c1qbp, Complement component 1 Q subcomponent-binding protein, mitochondrial in Danio rerio [F1R3F7]

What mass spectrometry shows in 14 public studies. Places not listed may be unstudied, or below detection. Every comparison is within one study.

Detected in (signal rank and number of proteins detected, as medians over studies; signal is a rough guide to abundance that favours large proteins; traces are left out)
  PAC2 cells; #30 of 6400 (1 study)
  larval trunk; #320 of 5700 (1 study)
  endothelial cells; #220 of 2000 (1 study)
  ventricle; #390 of 5000 (1 study)
  heart; #220 of 1200 (1 study)
  liver; #360 of 3000 (2 studies, 310 to 400)
  heart atrium; #210 of 830 (1 study)
  atrium; #540 of 5300 (1 study)
  heart ventricle; #170 of 440 (1 study)
  tectum and habenula; #350 of 720 (1 study)
  eye; #680 of 2700 (1 study)
  embryo; #700 of 2700 (2 studies, 460 to 940)
  medulla oblongata; #340 of 580 (1 study)
  sperm; #1800 of 4700 (1 study)

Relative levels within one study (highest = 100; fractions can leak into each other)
  fractions of heart ventricle: whole 100, decellularized extracellular matrix 48, half-decellularized extracellular matrix 37

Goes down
  zebrafish PAC2 embryonic cell line cultured cells | day 18 (early stationary phase) vs day 7 (mid-exponential phase) | 1.6× (n=3)